== LRATD2 Protein LRATD2 in Homo sapiens (entries 1 to 166 of 333) ==

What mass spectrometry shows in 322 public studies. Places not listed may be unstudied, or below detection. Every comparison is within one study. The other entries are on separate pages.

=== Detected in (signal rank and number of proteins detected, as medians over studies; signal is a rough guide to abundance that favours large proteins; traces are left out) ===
- mammary xenograft tumor (Homo sapiens with Mus musculus) — #790 of 8100 (1 study)
- H441 cells — #1100 of 7700 (2 studies, 980 to 1100)
- iPSC-derived retinal pigment epithelium — #1200 of 7600 (1 study)
- ARPE-19 cells — #1500 of 8300 (1 study)
- MFM223 and MDA-MB-231 cells — #1400 of 6900 (1 study)
- KM12SM cells — #1500 of 6700 (1 study)
- TT cells — #1700 of 8100 (1 study)
- MCF7-TR cells — #1100 of 3100 (1 study)
- NCI-H1568 cells — #1600 of 7200 (1 study)
- KM12C cells — #1600 of 6800 (1 study)
- NCI-H660 cells — #2000 of 9500 (1 study)
- 2-cell embryo — #1600 of 6100 (1 study)
- diffuse intrinsic pontine glioma cells — #1400 of 4100 (1 study)
- KM12L4a cells — #1700 of 5600 (1 study)
- anterior lens capsule — #1600 of 5500 (1 study)
- OE19 cells — #1300 of 3200 (1 study)
- glioblastoma primary cells — #1300 of 3200 (1 study)
- retinal pigment epithelium — #2000 of 7100 (1 study)
- induced hepatocytes — #1900 of 5900 (1 study)
- kidney tubules — #1700 of 5000 (1 study)
- Panc 10.05 cells — #1800 of 5500 (1 study)
- A375R cells — #1900 of 5600 (1 study)
- PSN1 cells — #2400 of 8900 (1 study)
- SW1463 cells — #2400 of 8600 (1 study)
- differentiated neurons — #1500 of 3200 (1 study)
- iPSC-derived cardiac cells — #2200 of 6800 (1 study)
- Ewing sarcoma xenograft tumors (Homo sapiens with Mus musculus) — #2000 of 5600 (1 study)
- neuroepithelial stem cells — #1500 of 3200 (1 study)
- SNU-C5 cells (Homo sapiens with Escherichia coli) — #2600 of 9100 (1 study)
- HEK293 cells — #2300 of 7000 (19 studies, middle half 2000 to 3400)
- ABC-1 cells — #1600 of 3300 (1 study)
- MCF7 and T47D cells — #2400 of 7400 (1 study)
- kidney organoids — #1700 of 3800 (2 studies, 1300 to 2200)
- SNU-C5 cells — #2500 of 8000 (1 study)
- kidney — #1800 of 3900 (5 studies, 1600 to 2900)
- Calu-3 cells (Homo sapiens with Severe acute respiratory syndrome coronavirus 2) — #2500 of 7400 (4 studies, 850 to 2900)
- Calu-3 cells — #2500 of 7400 (2 studies, 2300 to 2700)
- A673 cells — #2200 of 5900 (2 studies, 2100 to 2400)
- gastric cancer cell lines — #2500 of 7500 (1 study)
- A375 cells — #2300 of 6100 (11 studies, middle half 1900 to 2800)
- glioma stem cells — #2200 of 5300 (2 studies, 1600 to 2700)
- MD55A3 cells — #2700 of 7700 (1 study)
- cortical organoids — #2100 of 4900 (1 study)
- OE33 cells — #2100 of 4600 (2 studies, 1600 to 2500)
- prostate cancer cells — #2300 of 5800 (2 studies, 1000 to 3600)
- Ewing sarcoma cells — #2600 of 7300 (1 study)
- HUVEC-CS cells — #2400 of 5900 (1 study)
- T47D cells — #2100 of 4800 (7 studies, 1300 to 3300)
- RERF-LC-KJ cells — #1800 of 3300 (1 study)
- glioblastoma stem cells — #1700 of 2900 (2 studies)
- MCF-7 cells — #2500 of 6400 (21 studies, middle half 2000 to 2700)
- HT-29 cells — #2800 of 8000 (4 studies, 1400 to 3500)
- kidney tubulointerstitium — #2600 of 6800 (1 study)
- PC-3 cells — #2800 of 7500 (5 studies, 1700 to 4800)
- AsPC-1 cells — #2000 of 4000 (3 studies, 1500 to 3800)
- K029A cells — #2600 of 6300 (1 study)
- EGI-1 cells — #2500 of 5800 (1 study)
- germinal vesicle oocytes — #2600 of 6000 (1 study)
- A431 cells — #3000 of 8000 (2 studies)
- trophectoderm-like cells — #3100 of 8600 (1 study)
- HPAF-II cells — #2100 of 3800 (2 studies, 1700 to 2400)
- ovarian clear cell carcinoma cells — #2600 of 6100 (1 study)
- iPSC-derived astrocytes — #2700 of 6100 (2 studies, 2000 to 3300)
- jejunal enteroids — #2800 of 6700 (1 study)
- lung — #3200 of 8800 (3 studies, 1800 to 4400)
- low-grade serous ovarian cancer cells — #2000 of 3400 (1 study)
- prostate tumor orthograft (Homo sapiens with Mus musculus) — #1900 of 3000 (1 study)
- MelJuSo cells — #2800 of 6700 (1 study)
- SU.86.86 cells — #3100 of 7900 (1 study)
- LNCaP cells — #2800 of 6300 (5 studies, 1100 to 3600)
- Capan-2 cells — #2400 of 4900 (1 study)
- kidney cortex — #2700 of 6200 (1 study)
- hESC-derived organoids — #3000 of 7200 (1 study)
- nasal epithelium ALI culture — #2300 of 4300 (1 study)
- brain — #2600 of 5500 (2 studies, 2500 to 2800)
- blastocyst — #2700 of 5800 (1 study)
- colon goblet cells — #3000 of 6800 (1 study)
- iPSC-derived endothelial cells — #3000 of 6700 (1 study)
- SK-OV-3 cells — #2200 of 3400 (2 studies, 1800 to 2500)
- breast tumor — #2800 of 5700 (2 studies, 2500 to 3200)
- patient-derived tumoroids — #3000 of 6600 (1 study)
- NCI-H2030 cells — #3000 of 6200 (1 study)
- HEK293T cells — #2900 of 6000 (18 studies, middle half 2400 to 4000)
- HCC1937 cells — #2400 of 4100 (1 study)
- iPSC-derived cardiomyocytes — #3000 of 6400 (4 studies, 1800 to 3800)
- EBC-1 cells — #3200 of 7100 (1 study)
- BT-474 cells — #2900 of 5800 (4 studies, 1400 to 3700)
- SKOV3-IP1 cells — #3000 of 6300 (1 study)
- colon organoids — #3300 of 7500 (1 study)
- enteroids — #3100 of 6300 (1 study)
- luminal progenitor cells — #3000 of 5800 (1 study)
- nasal epithelium ALI culture (Homo sapiens with Severe acute respiratory syndrome coronavirus 2) — #2600 of 4300 (1 study)
- cultured breast cell line — #3300 of 6900 (1 study)
- DU145 cells — #3000 of 6000 (1 study)
- LS180 cells — #4100 of 11000 (1 study)
- transplanted colon organoids — #2700 of 4700 (1 study)
- pancreas — #3100 of 6300 (2 studies, 2400 to 3800)
- hepatic progenitor cells — #2300 of 3400 (1 study)
- astrocytes — #3100 of 5600 (1 study)
- colon — #3100 of 5600 (2 studies)
- exocrine pancreas — #3200 of 5800 (2 studies, 2900 to 3400)
- lentoid bodies — #3900 of 8700 (1 study)
- Caco-2 cells (Homo sapiens with Severe acute respiratory syndrome coronavirus 2) — #3600 of 7400 (1 study)
- ovarian tumor — #3600 of 7300 (3 studies, 3600 to 4100)
- exocrine pancreas parenchyma — #3300 of 5900 (1 study)
- bronchial epithelial cells (Homo sapiens with Severe acute respiratory syndrome coronavirus 2) — #3100 of 5400 (1 study)
- HaCaT cells — #3900 of 8400 (3 studies, 2400 to 6200)
- neural progenitor cells — #3500 of 6500 (2 studies, 3100 to 3900)
- prostate cancer organoids — #3600 of 7100 (1 study)
- COR-L24 cells — #4000 of 8500 (1 study)
- blood outgrowth endothelial cells — #4000 of 8300 (1 study)
- Caco-2 cells — #3700 of 7400 (1 study)
- skin organoid epidermis — #3700 of 7100 (1 study)
- KM12 cells — #3600 of 6700 (1 study)
- renal proximal tubular epithelial cells — #3900 of 7500 (1 study)
- WM239A cells — #3800 of 7200 (1 study)
- ovarian carcinoma — #3000 of 4400 (1 study)
- stem cell-derived cerebral organoids — #3400 of 5600 (1 study)
- intestinal organoid monolayers (Homo sapiens with microbial community) — #3600 of 6300 (1 study)
- pancreatic islets — #3800 of 6900 (1 study)
- Ishikawa cells — #3400 of 5400 (2 studies, 2300 to 4400)
- cardiac organoids — #3300 of 5200 (2 studies, 2300 to 4300)
- bronchial epithelial cells (Homo sapiens with Severe acute respiratory syndrome-related coronavirus) — #3400 of 5400 (1 study)
- A549 cells — #3900 of 7200 (4 studies, 2900 to 6600)
- esophagus — #3600 of 6000 (1 study)
- 22Rv1 cells — #3900 of 7000 (2 studies)
- BT-20 cells — #4200 of 8100 (1 study)
- renal proximal tubular epithelial cells (Homo sapiens with BK polyomavirus) — #4000 of 7500 (1 study)
- liver — #4000 of 7500 (2 studies, 3800 to 4200)
- cerebral organoids — #3800 of 6800 (3 studies, 2400 to 4300)
- lung adenocarcinoma cells — #3900 of 7100 (2 studies, 2300 to 5600)
- SK-BR-3 cells — #3500 of 5600 (1 study)
- kidney tubular epithelial cells — #4500 of 9200 (1 study)
- colorectal cancer organoids — #3700 of 6300 (2 studies, 3400 to 4100)
- jejunal enterocytes — #3700 of 6200 (1 study)
- low-grade serous ovarian carcinoma cell lines — #3500 of 5500 (1 study)
- OVCAR-3 cells — #4000 of 7300 (3 studies, 1300 to 4200)
- VCaP cells — #4000 of 7100 (1 study)
- U2OS cells — #4100 of 7400 (3 studies, 4100 to 6100)
- astrocytes (Homo sapiens with Human immunodeficiency virus 1 with Severe acute respiratory syndrome coronavirus 2) — #3600 of 5600 (1 study)
- astrocytes (Homo sapiens with Severe acute respiratory syndrome coronavirus 2) — #3600 of 5600 (1 study)
- hippocampus — #3500 of 5300 (1 study)
- OVSAHO cells — #3400 of 5000 (1 study)
- brain organoids (Homo sapiens with Oropouche virus) — #3500 of 5200 (1 study)
- MCF10A cells — #4100 of 7200 (5 studies, 3200 to 5400)
- sperm — #3500 of 5000 (1 study)
- Hs 578T cells — #3600 of 5500 (1 study)
- induced pluripotent stem cells — #4300 of 7700 (11 studies, middle half 3200 to 4700)
- SK-MEL-2 cells — #4400 of 8000 (1 study)
- embryonic stem cells — #4400 of 8100 (4 studies, 3600 to 5000)
- urothelial cells (Homo sapiens with BK polyomavirus) — #4300 of 7500 (1 study)
- lung tumor — #4100 of 6800 (2 studies, 3800 to 4400)
- GAMG cells — #4200 of 7400 (1 study)
- jejunal mucosa — #4000 of 6400 (1 study)
- MDA-MB-468 cells — #4100 of 6700 (3 studies, 3500 to 4900)
- pancreatic tumor — #4500 of 8200 (2 studies, 4300 to 4700)
- metastatic pancreatic ductal adenocarcinoma tumor — #4200 of 7000 (1 study)
- IGROV1 cells — #3600 of 5200 (1 study)
- urothelial cells — #4300 of 7500 (1 study)
- SW480 cells — #4600 of 8200 (4 studies, 3300 to 5200)
- HCT116 cells — #4800 of 8800 (4 studies, 3700 to 5700)
- Merkel cell carcinoma xenograft tumor (Homo sapiens with Mus musculus) — #5200 of 11000 (1 study)
- GP2d cells — #4000 of 6200 (1 study)
- liver metastasis — #4300 of 7000 (1 study)
- proximal tubular epithelial cells — #4100 of 6400 (1 study)
- NCI-H292 cells — #4000 of 6000 (1 study)